Trypanosoma cruzi Tc00.1047053504105.190, Gamma-soluble NSF attachment protein

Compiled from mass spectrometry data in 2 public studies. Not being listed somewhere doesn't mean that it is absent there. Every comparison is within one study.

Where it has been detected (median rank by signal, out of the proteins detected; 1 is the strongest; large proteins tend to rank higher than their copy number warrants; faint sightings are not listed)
  cultured cells: #1300 of 3200 (1 study)
  cultured cells (Trypanosoma cruzi with Rattus norvegicus): #1300 of 3100 (1 study)
  trypomastigotes: #2000 of 3400 (1 study)
  amastigotes: #2600 of 4700 (1 study)

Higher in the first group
  metacyclic trypomastigotes vs epimastigotes — Trypanosoma cruzi Sylvio X10 metacyclic trypomastigotes purified from culture vs Trypanosoma cruzi Sylvio X10 epimastigotes from axenic culture — 1.4× (n=4)

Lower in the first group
  cell-derived trypomastigotes vs epimastigotes — Trypanosoma cruzi Sylvio X10 cell culture-derived trypomastigotes from infected H9-C2 cardiomyocyte cultures vs Trypanosoma cruzi Sylvio X10 epimastigotes from axenic culture — 1.3× (n=4)